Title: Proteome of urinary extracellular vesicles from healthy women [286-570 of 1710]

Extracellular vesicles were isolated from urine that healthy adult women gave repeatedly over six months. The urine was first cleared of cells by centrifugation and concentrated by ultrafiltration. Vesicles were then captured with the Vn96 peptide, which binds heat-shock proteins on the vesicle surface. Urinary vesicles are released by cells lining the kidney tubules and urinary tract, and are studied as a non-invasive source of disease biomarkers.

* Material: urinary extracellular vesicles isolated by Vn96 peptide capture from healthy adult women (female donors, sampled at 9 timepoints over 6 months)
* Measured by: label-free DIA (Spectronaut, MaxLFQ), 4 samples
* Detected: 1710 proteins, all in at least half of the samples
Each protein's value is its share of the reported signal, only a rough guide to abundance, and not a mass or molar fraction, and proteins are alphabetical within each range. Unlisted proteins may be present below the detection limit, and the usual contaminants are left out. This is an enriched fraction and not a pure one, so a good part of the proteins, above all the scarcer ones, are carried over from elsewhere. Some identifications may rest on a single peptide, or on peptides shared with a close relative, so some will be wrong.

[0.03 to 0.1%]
symbol	accession	description	usual location
ABCB1	P08183	ATP-dependent translocase ABCB1	cell membrane and apical cell membrane
ACE	P12821	Angiotensin-converting enzyme	cell membrane and cytoplasm
ACO1	P21399	Cytoplasmic aconitate hydratase	cytoplasm and cytosol
ADH5	P11766	Alcohol dehydrogenase class-3	cytoplasm
AKR1B1	P15121	Aldo-keto reductase family 1 member B1	cytoplasm
AKR1C3	P42330	Aldo-keto reductase family 1 member C3	cytoplasm
AKR1D1	P51857	Aldo-keto reductase family 1 member D1	cytoplasm
ALDH1L1	O75891	Cytosolic 10-formyltetrahydrofolate dehydrogenase	cytoplasm and cytosol
ALDH2	P05091	Aldehyde dehydrogenase, mitochondrial	mitochondrion
ALDH9A1	P49189	4-trimethylaminobutyraldehyde dehydrogenase	cytoplasm and cytosol
ALDOC	P09972	Fructose-bisphosphate aldolase C	
AMY1A	P04745	Alpha-amylase 1	
ANGPTL2	Q9UKU9	Angiopoietin-related protein 2	secreted
ANTXR1	Q9H6X2	Anthrax toxin receptor 1	cell membrane and cell projection
ANXA1	P04083	Annexin A1	nucleus and cytoplasm
AOC1	P19801	Diamine oxidase [copper-containing]	secreted and extracellular space
APP	P05067	Amyloid-beta precursor protein	cell membrane and membrane
AQP7	O14520	Aquaporin-7	cell membrane and cytoplasmic vesicle membrane
ARF3	P61204	ADP-ribosylation factor 3	Golgi and cytoplasm
ARF4	P18085	ADP-ribosylation factor 4	Golgi and membrane
ARF5	P84085	ADP-ribosylation factor 5	Golgi and cytoplasm
ARF6	P62330	ADP-ribosylation factor 6	cytoplasm and cytosol
ARL8B	Q9NVJ2	ADP-ribosylation factor-like protein 8B	late endosome membrane and lysosome
ARPC3	O15145	Actin-related protein 2/3 complex subunit 3	cytoplasm and cytoskeleton
ARPC4	P59998	Actin-related protein 2/3 complex subunit 4	cytoplasm and cytoskeleton
ARPC5	O15511	Actin-related protein 2/3 complex subunit 5	cytoplasm and cytoskeleton
ARSF	P54793	Arylsulfatase F	secreted
ASL	P04424	Argininosuccinate lyase	
ATP12A	P54707	Potassium-transporting ATPase alpha chain 2	apical cell membrane
ATP1A1	P05023	Sodium/potassium-transporting ATPase subunit alpha-1	cell membrane and basolateral cell membrane
ATP1B1	P05026	Sodium/potassium-transporting ATPase subunit beta-1	cell membrane and apical cell membrane
ATP6AP1	Q15904	V-type proton ATPase subunit S1	endoplasmic reticulum and cytoplasmic vesicle
ATP6V0A4	Q9HBG4	V-type proton ATPase 116 kDa subunit a 4	apical cell membrane and basolateral cell membrane
ATP6V0D1	P61421	V-type proton ATPase subunit d 1	membrane and lysosome
ATP6V1B1	P15313	V-type proton ATPase subunit B, kidney isoform	apical cell membrane and basolateral cell membrane
ATP6V1B2	P21281	V-type proton ATPase subunit B, brain isoform	apical cell membrane and melanosome
ATP6V1E1	P36543	V-type proton ATPase subunit E 1	apical cell membrane and cytoplasmic vesicle
ATP6V1H	Q9UI12	V-type proton ATPase subunit H	cytoplasmic vesicle and clathrin-coated vesicle membrane
AZGP1	P25311	Zinc-alpha-2-glycoprotein	secreted
B4GALT1	P15291	Beta-1,4-galactosyltransferase 1	Golgi and cell membrane
BBOX1	O75936	Gamma-butyrobetaine dioxygenase	cytoplasm
BDH2	Q9BUT1	Dehydrogenase/reductase SDR family member 6	cytoplasm
BLMH	Q13867	Bleomycin hydrolase	cytoplasm and cytoplasmic granule
BSG	P35613	Basigin	melanosome and cell membrane
C11orf52	Q96A22	Uncharacterized protein C11orf52	
C4A	P0C0L4	Complement C4-A	secreted and synapse
C8G	P07360	Complement component C8 gamma chain	secreted and target cell membrane
CALR	P27797	Calreticulin	endoplasmic reticulum and cytoplasm
CAPN5	O15484	Calpain-5	
CAPZA2	P47755	F-actin-capping protein subunit alpha-2	
CAPZB	P47756	F-actin-capping protein subunit beta	cytoplasm and cytoskeleton
CCDC57	Q2TAC2	Coiled-coil domain-containing protein 57	cytoplasm and cytoskeleton
CD63	P08962	CD63 antigen	cell membrane and lysosome
CD9	P21926	CD9 antigen	cell membrane and membrane
CDH16	O75309	Cadherin-16	cell membrane
CDH19	Q9H159	Cadherin-19	cell membrane
CEL	P19835	Bile salt-activated lipase	secreted
CEP295	Q9C0D2	Centrosomal protein of 295 kDa	cytoplasm and cytoskeleton
CFB	P00751	Complement factor B	secreted and cell surface
CFL2	Q9Y281	Cofilin-2	nucleus and cytoplasm
CHMP1A	Q9HD42	Charged multivesicular body protein 1a	cytoplasm and endosome membrane
CHMP3	Q9Y3E7	Charged multivesicular body protein 3	cytoplasm and cytosol
CHMP6	Q96FZ7	Charged multivesicular body protein 6	endomembrane system and endosome membrane
CLEC3B	P05452	Tetranectin	secreted
CLTRN	Q9HBJ8	Collectrin	cell membrane
CLUL1	Q15846	Clusterin-like protein 1	secreted
CNP	P09543	2',3'-cyclic-nucleotide 3'-phosphodiesterase	membrane and melanosome
COL14A1	Q05707	Collagen alpha-1(XIV) chain	secreted and extracellular space
COL18A1	P39060	Collagen alpha-1(XVIII) chain	secreted and extracellular space
COL6A3	P12111	Collagen alpha-3(VI) chain	secreted and extracellular space
COMT	P21964	Catechol O-methyltransferase	cytoplasm and cell membrane
CPM	P14384	Carboxypeptidase M	cell membrane
CPQ	Q9Y646	Carboxypeptidase Q	endoplasmic reticulum and Golgi
CRYAB	P02511	Alpha-crystallin B chain	cytoplasm and nucleus
CSE1L	P55060	Exportin-2	cytoplasm and nucleus
CSPG4	Q6UVK1	Chondroitin sulfate proteoglycan 4	cell membrane and apical cell membrane
CST3	P01034	Cystatin-C	secreted
CTSA	P10619	Lysosomal protective protein	lysosome
CTSC	P53634	Dipeptidyl peptidase 1	lysosome
CTSL	P07711	Procathepsin L	lysosome and apical cell membrane
CUBN	O60494	Cubilin	apical cell membrane and cell membrane
DCN	P07585	Decorin	secreted and extracellular space
DCXR	Q7Z4W1	L-xylulose reductase	membrane
DDAH1	O94760	N(G),N(G)-dimethylarginine dimethylaminohydrolase 1	
DDR1	Q08345	Epithelial discoidin domain-containing receptor 1	cell membrane and secreted
DEFA1	P59665	Neutrophil defensin 1	secreted
DNPH1	O43598	5-hydroxymethyl-dUMP N-hydrolase	cytoplasm and nucleus
DPP4	P27487	Dipeptidyl peptidase 4	secreted and cell membrane
DPT	Q07507	Dermatopontin	secreted and extracellular space
DPYS	Q14117	Dihydropyrimidinase	
DSC2	Q02487	Desmocollin-2	cell membrane and cell junction
DSP	P15924	Desmoplakin	cell junction and desmosome
DSTN	P60981	Destrin	
EEF2	P13639	Elongation factor 2	cytoplasm and nucleus
EFEMP1	Q12805	EGF-containing fibulin-like extracellular matrix protein 1	secreted and extracellular space
EHD1	Q9H4M9	EH domain-containing protein 1	recycling endosome membrane and early endosome membrane
EHD3	Q9NZN3	EH domain-containing protein 3	recycling endosome membrane and cell membrane
EHD4	Q9H223	EH domain-containing protein 4	early endosome membrane and recycling endosome membrane
EIF6	P56537	Eukaryotic translation initiation factor 6	cytoplasm and nucleus
ELANE	P08246	Neutrophil elastase	cytoplasmic vesicle and phagosome
EPS8	Q12929	Epidermal growth factor receptor kinase substrate 8	cytoplasm and cell cortex
ERP44	Q9BS26	Endoplasmic reticulum resident protein 44	endoplasmic reticulum
EZR	P15311	Ezrin	apical cell membrane and cell projection
FBP1	P09467	Fructose-1,6-bisphosphatase 1	
FCER2	P06734	Low affinity immunoglobulin epsilon Fc receptor	cell membrane and secreted
FCN2	Q15485	Ficolin-2	secreted
FRK	P42685	Tyrosine-protein kinase FRK	cytoplasm and nucleus
FSTL1	Q12841	Follistatin-related protein 1	secreted
FTCD	O95954	Formimidoyltransferase-cyclodeaminase	cytoplasm and cytosol
FUCA2	Q9BTY2	Plasma alpha-L-fucosidase	secreted
GAA	P10253	Lysosomal alpha-glucosidase	lysosome
GAL3ST1	Q99999	Galactosylceramide sulfotransferase	Golgi
GALC	P54803	Galactocerebrosidase	lysosome
GANAB	Q14697	Neutral alpha-glucosidase AB	endoplasmic reticulum and Golgi
GAS6	Q14393	Growth arrest-specific protein 6	secreted
GCA	P28676	Grancalcin	cytoplasm and cytoplasmic granule membrane
GDI2	P50395	Rab GDP dissociation inhibitor beta	cytoplasm and membrane
GDPD3	Q7L5L3	Lysophospholipase D GDPD3	membrane and cytoplasm
GLTP	Q9NZD2	Glycolipid transfer protein	cytoplasm
GM2A	P17900	Ganglioside GM2 activator	lysosome
GNAI1	P63096	Guanine nucleotide-binding protein G(i) subunit alpha-1	nucleus and cytoplasm
GNAQ	P50148	Guanine nucleotide-binding protein G(q) subunit alpha	cell membrane and Golgi
GNG12	Q9UBI6	Guanine nucleotide-binding protein G(I)/G(S)/G(O) subunit gamma-12	cell membrane
GNPDA1	P46926	Glucosamine-6-phosphate deaminase 1	cytoplasm
GNPTG	Q9UJJ9	N-acetylglucosamine-1-phosphotransferase subunit gamma	secreted and Golgi
GP5	P40197	Platelet glycoprotein V	membrane
GPC6	Q9Y625	Glypican-6	cell membrane and secreted
GPI	P06744	Glucose-6-phosphate isomerase	cytoplasm and secreted
GPM6A	P51674	Neuronal membrane glycoprotein M6-a	cell membrane and cell projection
GPR155	Q7Z3F1	Lysosomal cholesterol signaling protein	lysosome
GPT	P24298	Alanine aminotransferase 1	cytoplasm
GPX3	P22352	Glutathione peroxidase 3	secreted
GRHPR	Q9UBQ7	Glyoxylate reductase/hydroxypyruvate reductase	
GSN	P06396	Gelsolin	cytoplasm and cytoskeleton
GUSB	P08236	Beta-glucuronidase	lysosome
HBG2	P69892	Hemoglobin subunit gamma-2	
HP	P00738	Haptoglobin	secreted
HPGD	P15428	15-hydroxyprostaglandin dehydrogenase [NAD(+)]	cytoplasm
HPX	P02790	Hemopexin	secreted
HSP90AA1	P07900	Heat shock protein HSP 90-alpha	nucleus and cytoplasm
HSP90AB1	P08238	Heat shock protein HSP 90-beta	cytoplasm and melanosome
HSP90B1	P14625	Endoplasmin	endoplasmic reticulum and sarcoplasmic reticulum lumen
HSPA1A	P0DMV8	Heat shock 70 kDa protein 1A	cytoplasm and nucleus
HSPA2	P54652	Heat shock-related 70 kDa protein 2	cytoplasm and cytoskeleton
HSPA5	P11021	Endoplasmic reticulum chaperone BiP	endoplasmic reticulum and melanosome
HSPA8	P11142	Heat shock cognate 71 kDa protein	cytoplasm and melanosome
HSPG2	P98160	Basement membrane-specific heparan sulfate proteoglycan core protein	secreted and extracellular space
HYAL1	Q12794	Hyaluronidase-1	secreted and lysosome
IDH1	O75874	Isocitrate dehydrogenase [NADP] cytoplasmic	cytoplasm and cytosol
IGHM	P01871	Immunoglobulin heavy constant mu	secreted and cell membrane
ITFG1	Q8TB96	T-cell immunomodulatory protein	secreted and membrane
ITIH2	P19823	Inter-alpha-trypsin inhibitor heavy chain H2	secreted
ITIH5	Q86UX2	Inter-alpha-trypsin inhibitor heavy chain H5	secreted
ITM2B	Q9Y287	Integral membrane protein 2B	Golgi and cell membrane
JMJD8	Q96S16	JmjC domain-containing protein 8	endoplasmic reticulum and cytoplasm
KHK	P50053	Ketohexokinase	
KIF12	Q96FN5	Kinesin-like protein KIF12	cytoplasm and cytoskeleton
KL	Q9UEF7	Klotho	cell membrane and apical cell membrane
KPNB1	Q14974	Importin subunit beta-1	cytoplasm and nucleus
LAMP1	P11279	Lysosome-associated membrane glycoprotein 1	lysosome and endosome membrane
LANCL1	O43813	Glutathione S-transferase LANCL1	cytoplasm and cell membrane
LGALS3	P17931	Galectin-3	cytoplasm and nucleus
LGALS7	P47929	Galectin-7	cytoplasm and nucleus
LGALS9	O00182	Galectin-9	cytoplasm and nucleus
LPA	P08519	Apolipoprotein(a)	
LPL	P06858	Lipoprotein lipase	cell membrane and secreted
MAN1C1	Q9NR34	Mannosyl-oligosaccharide 1,2-alpha-mannosidase IC	Golgi
MCM5	P33992	DNA replication licensing factor MCM5	nucleus and chromosome
MITD1	Q8WV92	MIT domain-containing protein 1	late endosome membrane and midbody
MPO	P05164	Myeloperoxidase	lysosome
MUC20	Q8N307	Mucin-20	secreted and apical cell membrane
MVB12A	Q96EY5	Multivesicular body subunit 12A	cytoplasm and nucleus
MYO1C	O00159	Unconventional myosin-Ic	cytoplasm and nucleus
NAPA	P54920	Alpha-soluble NSF attachment protein	cell membrane
NECTIN2	Q92692	Nectin-2	cell membrane
NPEPPS	P55786	Puromycin-sensitive aminopeptidase	cytoplasm and cytosol
NPHS2	Q9NP85	Podocin	cell membrane and endoplasmic reticulum
NPR1	P16066	Atrial natriuretic peptide receptor 1	membrane
NPR3	P17342	Atrial natriuretic peptide receptor 3	cell membrane
OGFOD3	Q6PK18	2-oxoglutarate and iron-dependent oxygenase domain-containing protein 3	membrane
OGN	P20774	Mimecan	secreted and extracellular space
ORM1	P02763	Alpha-1-acid glycoprotein 1	secreted
PARK7	Q99497	Parkinson disease protein 7	cell membrane and cytoplasm
PCDH1	Q08174	Protocadherin-1	cell junction and cell membrane
PCK1	P35558	Phosphoenolpyruvate carboxykinase, cytosolic [GTP]	cytoplasm and cytosol
PCSK1N	Q9UHG2	ProSAAS	secreted and Golgi
PCYOX1	Q9UHG3	Prenylcysteine oxidase 1	lysosome
PDCD10	Q9BUL8	Programmed cell death protein 10	cytoplasm and Golgi
PDCD1LG2	Q9BQ51	Programmed cell death 1 ligand 2	secreted and endomembrane system
PDZK1IP1	Q13113	PDZK1-interacting protein 1	apical cell membrane
PEF1	Q9UBV8	Peflin	cytoplasm and endoplasmic reticulum
PFN1	P07737	Profilin-1	cytoplasm and cytoskeleton
PGD	P52209	6-phosphogluconate dehydrogenase, decarboxylating	cytoplasm
PGM1	P36871	Phosphoglucomutase-1	cytoplasm
PIK3IP1	Q96FE7	Phosphoinositide-3-kinase-interacting protein 1	cell membrane
PKLR	P30613	Pyruvate kinase PKLR	
PLEKHB2	Q96CS7	Pleckstrin homology domain-containing family B member 2	recycling endosome membrane
PPIA	P62937	Peptidyl-prolyl cis-trans isomerase A	cytoplasm and secreted
PPT1	P50897	Palmitoyl-protein thioesterase 1	lysosome and secreted
PRDX1	Q06830	Peroxiredoxin-1	cytoplasm and melanosome
PRDX2	P32119	Peroxiredoxin-2	cytoplasm
PROCR	Q9UNN8	Endothelial protein C receptor	membrane
PSCA	O43653	Prostate stem cell antigen	cell membrane
PSME1	Q06323	Proteasome activator complex subunit 1	
PSME2	Q9UL46	Proteasome activator complex subunit 2	
PTER	Q96BW5	N-acetyltaurine hydrolase	cytoplasm and cytosol
PTMA	P06454	Prothymosin alpha	nucleus
PTPRJ	Q12913	Receptor-type tyrosine-protein phosphatase eta	cell membrane and cell projection
QPCT	Q16769	Glutaminyl-peptide cyclotransferase	secreted
QSOX1	O00391	Sulfhydryl oxidase 1	Golgi and secreted
RAB13	P51153	Ras-related protein Rab-13	cell membrane and cytoplasmic vesicle membrane
RAB14	P61106	Ras-related protein Rab-14	recycling endosome and early endosome membrane
RAB1A	P62820	Ras-related protein Rab-1A	Golgi and endoplasmic reticulum
RAB3B	P20337	Ras-related protein Rab-3B	cell membrane and Golgi
RAB7A	P51149	Ras-related protein Rab-7a	cytoplasmic vesicle and phagosome membrane
RAB8A	P61006	Ras-related protein Rab-8A	cell membrane and Golgi
RAP1A	P62834	Ras-related protein Rap-1A	cell membrane and cytoplasm
RAP1B	P61224	Ras-related protein Rap-1b	cell membrane and cytoplasm
RAPGEF3	O95398	Rap guanine nucleotide exchange factor 3	endomembrane system
RARRES1	P49788	Retinoic acid receptor responder protein 1	membrane and secreted
RDX	P35241	Radixin	cell membrane and cytoplasm
RHOC	P08134	Rho-related GTP-binding protein RhoC	cell membrane and cleavage furrow
RNASE1	P07998	Ribonuclease pancreatic	secreted
RNH1	P13489	Ribonuclease inhibitor	cytoplasm and nucleus
ROBO4	Q8WZ75	Roundabout homolog 4	
RPE	Q96AT9	Ribulose-phosphate 3-epimerase	
RRAS2	P62070	Ras-related protein R-Ras2	cell membrane and Golgi
SAT2	Q96F10	Thialysine N-epsilon-acetyltransferase	cytoplasm
SCARB2	Q14108	Lysosome membrane protein 2	lysosome
SDF4	Q9BRK5	45 kDa calcium-binding protein	Golgi and cytoplasm
SERINC1	Q9NRX5	Serine incorporator 1	endoplasmic reticulum
SERPINB5	P36952	Serpin B5	secreted and extracellular space
SERPINI1	Q99574	Neuroserpin	secreted and cytoplasmic vesicle
SFN	P31947	14-3-3 protein sigma	cytoplasm and nucleus
SGSH	P51688	N-sulphoglucosamine sulphohydrolase	lysosome
SLC15A2	Q16348	Solute carrier family 15 member 2	apical cell membrane and cytoplasmic vesicle
SLC22A2	O15244	Solute carrier family 22 member 2	basolateral cell membrane and basal cell membrane
SLC23A1	Q9UHI7	Solute carrier family 23 member 1	cell membrane
SLC25A3	Q00325	Solute carrier family 25 member 3	mitochondrion
SLC28A1	O00337	Sodium/nucleoside cotransporter 1	cell membrane and apical cell membrane
SLC2A2	P11168	Solute carrier family 2, facilitated glucose transporter member 2	cell membrane
SLC2A5	P22732	Solute carrier family 2, facilitated glucose transporter member 5	apical cell membrane and cell membrane
SLC47A1	Q96FL8	Multidrug and toxin extrusion protein 1	cell membrane and apical cell membrane
SLC5A1	P13866	Sodium/glucose cotransporter 1	apical cell membrane
SLC5A10	A0PJK1	Sodium/mannose cotransporter SLC5A10	apical cell membrane
SLC5A2	P31639	Sodium/glucose cotransporter 2	apical cell membrane
SLC6A19	Q695T7	Sodium-dependent neutral amino acid transporter B(0)AT1	cell membrane and apical cell membrane
SLPI	P03973	Antileukoproteinase	secreted
SMO	Q99835	Protein smoothened	cell membrane and cell projection
SMPD1	P17405	Sphingomyelin phosphodiesterase	lysosome and lipid droplet
SORD	Q00796	Sorbitol dehydrogenase	mitochondrion and cell projection
SORL1	Q92673	Sortilin-related receptor	Golgi and endosome membrane
SPOCK3	Q9BQ16	Testican-3	secreted and extracellular space
SRC	P12931	Proto-oncogene tyrosine-protein kinase Src	cell membrane and mitochondrion
ST3GAL6	Q9Y274	Type 2 lactosamine alpha-2,3-sialyltransferase	Golgi
SYNE2	Q8WXH0	Nesprin-2	nucleus and sarcoplasmic reticulum membrane
TAPBP	O15533	Tapasin	endoplasmic reticulum
TGFBR3	Q03167	Transforming growth factor beta receptor type 3	cell membrane and secreted
TGM2	P21980	Protein-glutamine gamma-glutamyltransferase 2	cytoplasm and cytosol
THY1	P04216	Thy-1 membrane glycoprotein	cell membrane
TMBIM1	Q969X1	Protein lifeguard 3	membrane and lysosome
TMEFF2	Q9UIK5	Tomoregulin-2	membrane and secreted
TMEM176A	Q96HP8	Transmembrane protein 176A	membrane
TMEM52B	Q4KMG9	Transmembrane protein 52B	membrane
TMPRSS2	O15393	Transmembrane protease serine 2	cell membrane and secreted
TOR1AIP2	Q8NFQ8	Torsin-1A-interacting protein 2	endoplasmic reticulum and nucleus
TPST2	O60704	Protein-tyrosine sulfotransferase 2	Golgi
TRHDE	Q9UKU6	Thyrotropin-releasing hormone-degrading ectoenzyme	membrane
TRPV5	Q9NQA5	Transient receptor potential cation channel subfamily V member 5	apical cell membrane
TUBA4A	P68366	Tubulin alpha-4A chain	cytoplasm and cytoskeleton
UBA1	P22314	Ubiquitin-like modifier-activating enzyme 1	cytoplasm and mitochondrion
UBE2D3	P61077	Ubiquitin-conjugating enzyme E2 D3	cell membrane and endosome membrane
UBE2N	P61088	Ubiquitin-conjugating enzyme E2 N	nucleus and cytoplasm
UPK1A	O00322	Uroplakin-1a	membrane
UPK1B	O75841	Uroplakin-1b	membrane
UPK2	O00526	Uroplakin-2	cell membrane
VAT1	Q99536	Synaptic vesicle membrane protein VAT-1 homolog	cytoplasm and mitochondrion
VDAC1	P21796	Non-selective voltage-gated ion channel VDAC1	mitochondrion and cell membrane
VPS25	Q9BRG1	Vacuolar protein-sorting-associated protein 25	cytoplasm and endosome membrane
VPS37D	Q86XT2	Vacuolar protein sorting-associated protein 37D	late endosome membrane
WDR1	O75083	WD repeat-containing protein 1	cytoplasm and cytoskeleton
YWHAB	P31946	14-3-3 protein beta/alpha	cytoplasm and melanosome
YWHAZ	P63104	14-3-3 protein zeta/delta	cytoplasm and melanosome
ZDHHC1	Q8WTX9	Palmitoyltransferase ZDHHC1	endosome membrane and endoplasmic reticulum
ZNF469	Q96JG9	Zinc finger protein 469	nucleus